## Syngr1 (Synaptogyrin-1) in Mus musculus

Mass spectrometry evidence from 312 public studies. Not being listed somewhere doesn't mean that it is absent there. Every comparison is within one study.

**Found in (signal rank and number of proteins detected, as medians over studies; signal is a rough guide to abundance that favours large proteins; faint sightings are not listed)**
* midbrain — #210 of 5100 (1 study)
* cerebellum — #250 of 3600 (9 studies, middle half 170 to 900)
* hippocampal CA pyramidal cell layer — #260 of 3800 (1 study)
* dentate gyrus granule cell layer — #270 of 3700 (1 study)
* hypothalamus — #320 of 3900 (9 studies, middle half 290 to 360)
* corpus callosum — #380 of 5100 (2 studies, 350 to 420)
* rod photoreceptors — #180 of 1100 (1 study)
* dentate gyrus — #370 of 3800 (2 studies, 170 to 570)
* microglia — #490 of 6100 (8 studies, middle half 430 to 620)
* retina — #360 of 3000 (14 studies, middle half 250 to 990)
* hippocampus — #420 of 4000 (40 studies, middle half 230 to 720)
* hippocampal neurons — #600 of 7300 (2 studies, 150 to 1000)
* cone photoreceptors — #240 of 1100 (1 study)
* brainstem — #520 of 5000 (2 studies, 360 to 670)
* cortex — #450 of 3400 (4 studies, 260 to 1100)
* nucleus accumbens — #320 of 1700 (4 studies, 110 to 550)
* brain — #540 of 4700 (44 studies, middle half 240 to 1300)
* cultured microglia — #670 of 7000 (1 study)
* medial prefrontal cortex — #420 of 2400 (1 study)
* cerebral microvessels — #420 of 2300 (1 study)
* striatum — #680 of 5100 (9 studies, middle half 580 to 1500)
* caudate putamen — #370 of 1500 (1 study)
* medial forebrain bundle — #390 of 1500 (1 study)
* hippocampal graft (Homo sapiens with Mus musculus) — #910 of 7600 (1 study)
* neural retina — #840 of 6200 (2 studies, 410 to 1300)
* cerebral cortex — #730 of 4500 (15 studies, middle half 330 to 1100)
* primary neurons — #1100 of 9200 (1 study)
* spinal cord — #660 of 3300 (6 studies, 400 to 2100)
* bone marrow-derived macrophages — #890 of 5600 (6 studies, 520 to 1800)
* cardiomyocytes — #920 of 5500 (1 study)
* cortical neurons — #950 of 5100 (6 studies, 140 to 3700)
* ventral mesencephalon — #530 of 1500 (1 study)
* circle of Willis — #920 of 4000 (1 study)
* Neuro-2a cells — #1300 of 7200 (2 studies, 660 to 2000)
* inhibitory forebrain neurons — #950 of 3800 (1 study)
* astrocytes — #1300 of 6800 (2 studies, 1100 to 1400)
* IMG microglial cells — #1600 of 7700 (2 studies, 1200 to 2000)
* mixed forebrain culture — #1100 of 3300 (1 study)
* left ventricle — #1500 of 4800 (3 studies, 980 to 1900)
* BV-2 cells — #1800 of 7100 (2 studies, 1500 to 2100)
* dorsal root ganglion — #2000 of 8800 (2 studies, 1800 to 2200)
* hippocampal slice culture — #910 of 1700 (1 study)
* brain endothelial cells — #1700 of 5800 (2 studies, 1300 to 2100)
* spinal cord macrophages — #2100 of 8400 (1 study)
* pancreatic islets — #2100 of 8400 (3 studies, 1100 to 2800)
* thalamus — #1700 of 5200 (2 studies, 370 to 3000)
* right ventricle — #1700 of 4800 (2 studies, 1000 to 2300)
* ventral tegmental area — #1500 of 3200 (1 study)
* Purkinje cells — #1300 of 2600 (1 study)
* prefrontal cortex — #2100 of 6200 (3 studies, 2000 to 3500)
* heart — #1800 of 4800 (14 studies, middle half 1600 to 3100)
* neuroblastoma tumor — #2400 of 8200 (2 studies, 2100 to 2800)
* lung tumor — #2000 of 5500 (1 study)
* back skin dermis — #1200 of 1900 (1 study)
* bone marrow-derived dendritic cells — #1400 of 2600 (1 study)
* morula — #1900 of 4300 (2 studies, 1400 to 2300)
* N9 microglia — #2300 of 6300 (1 study)
* forebrain excitatory neurons — #2000 of 4700 (1 study)
* kidney tubules — #2300 of 6100 (2 studies, 2000 to 2600)
* motor cortex — #1400 of 2100 (1 study)
* MIN6 cells — #2800 of 8300 (1 study)
* bone marrow-derived dendritic cells (Mus musculus with Murine coronavirus) — #1500 of 2600 (1 study)
* cortical thymic epithelial cells — #1700 of 2900 (1 study)
* stomach — #2800 of 7700 (3 studies, 2300 to 3200)
* cortical GFP-negative cells — #1900 of 3200 (1 study)
* cortical cultures — #2100 of 4200 (1 study)
* gonadal white adipocytes — #2900 of 7600 (1 study)
* cortico-hippocampal neurons — #2100 of 3800 (1 study)
* cortical cultures (Mus musculus with Human alphaherpesvirus 1) — #2200 of 4100 (1 study)
* mIMCD3 cells — #2500 of 5400 (1 study)
* olfactory bulb — #2500 of 5200 (2 studies, 340 to 4600)
* thymus — #3100 of 7900 (2 studies, 2900 to 3300)
* embryonic stem cells — #2600 of 5300 (6 studies, 1600 to 3200)
* peritoneal macrophages — #2900 of 6800 (1 study)
* forebrain — #2500 of 4700 (2 studies, 930 to 4100)
* testis — #3200 of 7200 (1 study)
* gastrocnemius muscle — #2400 of 4100 (3 studies, 2000 to 2600)
* pancreatic cancer organoids — #2700 of 5100 (1 study)
* brown adipose tissue — #2800 of 5400 (4 studies, 2100 to 3500)
* RAW264.7 cells — #3000 of 5700 (2 studies, 2600 to 3400)
* immortalized macrophages — #2800 of 4900 (1 study)
* preosteoclasts — #3000 of 5600 (1 study)
* skeletal muscle — #3300 of 6600 (2 studies, 2500 to 4100)
* soleus muscle — #2900 of 5000 (3 studies, 2700 to 3200)
* NSC-34 cells — #3300 of 6300 (1 study)
* CD8+ T cells — #3700 of 7700 (2 studies, 3400 to 4000)
* sciatic nerve — #3600 of 7000 (3 studies, 2700 to 4100)
* adipose tissue — #3500 of 6500 (1 study)
* gastric epithelial cells — #2900 of 4400 (1 study)
* visceral adipose tissue — #4100 of 8700 (1 study)
* embryonic fibroblasts — #4100 of 8800 (1 study)
* cardiac outflow tract — #3500 of 6200 (1 study)
* kidney — #3600 of 6600 (10 studies, middle half 3200 to 4500)
* glomerulus — #3200 of 5000 (2 studies, 2500 to 3900)
* cortical astrocytes — #3700 of 6500 (1 study)
* pancreatic cancer cells — #4000 of 7100 (1 study)
* small intestine — #4000 of 6900 (1 study)
* intestine — #4300 of 8000 (1 study)
* lung — #4500 of 8500 (4 studies, 3400 to 6800)
* spleen — #4500 of 8300 (3 studies, 3400 to 5000)
* heart left ventricle — #3500 of 5000 (1 study)
* bone marrow — #4400 of 7600 (2 studies, 3500 to 5300)
* C2C12 cells — #4400 of 7200 (1 study)
* colon — #5100 of 8800 (3 studies, 5000 to 6000)
* mast cells — #4400 of 6600 (1 study)
* large intestine — #4800 of 7300 (1 study)
* subcutaneous adipose tissue — #5600 of 8700 (1 study)

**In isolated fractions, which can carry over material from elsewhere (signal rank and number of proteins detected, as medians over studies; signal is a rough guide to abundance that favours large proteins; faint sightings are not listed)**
* brain, extracellular vesicles — #20 of 2100 (3 studies, 14 to 110)
* hippocampus, P2 membrane fraction — #66 of 2900 (1 study)
* cerebral cortex, synaptosomes — #120 of 8100 (1 study)
* hippocampus, cytosol — #130 of 7800 (1 study)
* cerebral cortex, cytosol — #160 of 8200 (1 study)
* hippocampus, synaptosomes — #130 of 4000 (4 studies, 89 to 220)
* cortical neuron neurites, neurites — #150 of 4500 (1 study)
* striatum synaptosomes, synaptosomes — #140 of 2500 (1 study)
* cerebellum, synaptic membranes — #180 of 3000 (1 study)
* retina, membranes — #170 of 2600 (2 studies, 54 to 280)
* hippocampus, soluble fraction — #180 of 1500 (1 study)
* striatum, synaptic membranes — #250 of 2700 (2 studies, 220 to 280)
* hippocampus, synaptic membranes — #280 of 2900 (1 study)
* frontal cortex, synaptosomes — #300 of 2800 (1 study)
* striatum, synaptosomes — #370 of 4300 (2 studies, 210 to 520)
* prefrontal cortex, synaptic membranes — #400 of 3100 (1 study)
* B16-F10 cells, protein aggregates — #290 of 1400 (1 study)
* striatum, synaptic mitochondria — #270 of 1000 (1 study)
* bone marrow-derived macrophages, phagosomes — #400 of 2100 (1 study)
* synaptosomes — #430 of 2300 (2 studies, 370 to 500)
* cortical neurons, membranes — #400 of 1900 (1 study)
* RAW264.7 cells, phagosomes — #570 of 2800 (1 study)
* cerebral cortex, synaptoneurosomes — #600 of 2300 (1 study)
* cortical neuron soma, soma — #1000 of 5800 (1 study)
* brain, mitochondria — #710 of 2400 (3 studies, 290 to 740)
* brain microvessels, microvascular fragments — #2200 of 9100 (1 study)

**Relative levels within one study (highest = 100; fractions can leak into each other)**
* brain 100, liver 9, kidney 9
* blastocyst 100, morula 51, 8-cell embryo 32, 4-cell embryo 12
* cultured microglia 100, microglia 31, BV-2 cells 29
* brain 100, heart 5, stomach 3, lung 3, down to gonadal adipose tissue 1
* dorsal spinal cord 100, dorsal root ganglion 13, sciatic nerve 4
* fractions of 4T1 cells: 2800 g pellet 100, large extracellular vesicles 44, blebbisomes 41, motile vesicles 35, down to small extracellular vesicles 16

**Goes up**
* mouse oocytes and preimplantation embryos; 8-cell embryo vs 4-cell embryo: 2.7× (n=3)
* aorta arch of adult male Ldlr-/- mice; high-fat diet vs normal chow diet: quantified only in High-fat diet (n=5)
* membrane fraction of bone marrow cells from INR leukemic mice co-cultured with bone marrow endothelial cells; Compound 27 Elovl1 inhibitor (7 days) vs vehicle: 2.3× (n=3)
* brain of C57BL/6J mice; 4 weeks vs 1 week of age: 4.2× (n=9)
* brown adipose tissue of adult male C57BL/6J mice; diet-induced obesity (high-fat diet) vs normal chow control: 1.5× (n=6)
* medium conditioned for 24 h by gonadal white adipose tissue adipocytes from high-fat-diet-fed mice; medium from Atg7 knockout adipocytes vs medium from wild type adipocytes, both on high-fat diet: 1.9× (n=4)
* heart of young mice; cardiac-specific Cox10 knockout vs wild type: 1.8× (n=5)
* hearts of adult C57BL/6J mice; Alpk3 W1538X mutant (control AAV9) vs wild type: 1.6× (n=5)
* kidney of C57BL/6J mice; 4 weeks vs 1 week of age: 1.8× (n=10)
* cytoplasmic fraction of livers from 3-month-old C57BL/6 mice; hepatocyte-specific Atg7 knockout vs control: 5.3×
* quiescent primary lung fibroblasts from mice, grown to confluence in culture; 450 mOsm/l medium vs 350 mOsm/l control, both at 37 °C: 1.3× (n=2)
* CD11b-positive microglia isolated from cerebrum of mice; APP NL-G-F knock-in vs wild type, 6 months old: 1.8× (n=3)
* CD11b-positive microglia isolated from cerebrum of mice; APP NL-G-F knock-in vs wild type, 12 months old: 2.4× (n=3)
* pancreatic islets of female mice; beta-cell Vps41 knockout vs floxed control: 2.5× (n=3)
* sciatic nerve of 12-week-old male mice; spared nerve injury vs sham surgery, 7 days after: 1.9× (n=6)
* sorted male germ cells from mouse testis; zygotene vs leptotene spermatocytes: 1.8× (n=3)

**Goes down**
* brown adipose tissue of mice; Emc3 knockout vs floxed control: 4× (n=3)
* primary CD4+ T cells from mice transduced with a Foxk1 vector vs primary CD4+ T cells from mice transduced with an empty vector; FOXK1 overexpression vs empty vector, both activated with CD3/CD28 for 48 h: 1.5× (n=4)
* mouse embryonic stem cells (E14TG2a) differentiated towards epiblast-like cells; 48 h of epiblast-like cell induction vs untreated: quantified only in 0 min (n=4)
* Hoxb8-immortalized myeloid progenitors from C57BL/6 mice differentiated into macrophages in culture; CCDC134 knockout vs control sgRen: 1.7× (n=4)
* immortalized adult-derived mouse microglial (IMG) cells; LPS (24 h) vs untreated, in wild type cells: 1.9× (n=3)
* immortalized adult-derived mouse microglial (IMG) cells; LPS (24 h) vs untreated, in Kdm5b knockout cells: 1.9× (n=3)
* immortalized bone-marrow-derived macrophages from mice; Pam3CSK4 (100 ng/mL, 6 h) vs untreated: 2.7× (n=3)
* immortalized bone-marrow-derived macrophages from mice; transfected Kdo2-lipid A (1 ng/mL, 24 h) vs untreated: quantified only in Untreated (n=3)
* immortalized bone-marrow-derived macrophages from mice; Pam3CSK4 priming then transfected Kdo2-lipid A vs untreated: quantified only in Untreated (n=3)
* immortalized mouse macrophages (wild type); LPS (6 h) vs untreated: 1.7× (n=3)
* immortalized mouse macrophages (wild type); LPS (24 h) vs untreated: 2.3× (n=3)
* immortalized mouse macrophages with CRISPR MARCKS knockout; LPS (24 h) vs untreated, in MARCKS knockout cells: 2.9× (n=3)
* YFP-high sorted Purkinje neurons of mice; Mfn2 knockout vs control, at 8 weeks: 1.8× (n=3)
* back skin of adult mice; imiquimod with vehicle gel vs vehicle gel only: 1.7× (n=6)
* sorted male germ cells from mouse testis; early pachytene vs zygotene spermatocytes: 1.7× (n=3)
* sorted male germ cells from mouse testis; early diplotene vs late pachytene spermatocytes: quantified only in Late pachytene (n=3)
* spleen of C57BL/6J mice; 4 weeks vs 1 week of age: quantified only in 1 week (n=10)

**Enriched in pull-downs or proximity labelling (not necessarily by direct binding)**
* streptavidin pull-downs of biotinylated proteins from isolated cortical blood vessels of adult mice with astrocyte-specific AAV expression; astrocyte TurboID endfoot pull-down vs tdTomato control pull-down, both PBS-injected: 2.4× (n=3)
* streptavidin pull-downs of biotinylated proteins from isolated cortical blood vessels of adult mice with astrocyte-specific AAV expression; astrocyte TurboID endfoot pull-down vs tdTomato control pull-down, both LPS-injected: 2.4× (n=3)
* RNA-bound peptides from brain cells of 12-week-old wild-type and R6/2 Huntington's disease model mice; UV cross-linked vs non-cross-linked, R6/2 model: 8× (n=5)
* streptavidin pull-downs from medial forebrain bundle of adult mice with APEX2 expressed in dopaminergic neurons; APEX2 labeling vs APEX2-negative control: 3.5× (n=4)
* streptavidin pull-downs from striatum of adult mice with APEX2 expressed in dopaminergic neurons; APEX2 labeling vs APEX2-negative control: 20× (n=4)

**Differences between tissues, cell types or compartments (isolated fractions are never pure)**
* extracellular vesicles from mouse 4T1 breast cancer cells; MoVes vs small EVs: 2.4× higher (n=3)
* Mus musculus; brain capillary fraction vs whole brain lysate: 7.6× lower (n=4)
* Mus musculus; cTECs vs mTECs: 1.6× higher (n=3)
* Mus musculus; dorsal spinal cord vs dorsal root ganglia: 7.5× higher (n=6)
* Mus musculus; kidney vs brain: 12× lower (n=2)
* Mus musculus; liver vs brain: 11× lower (n=2)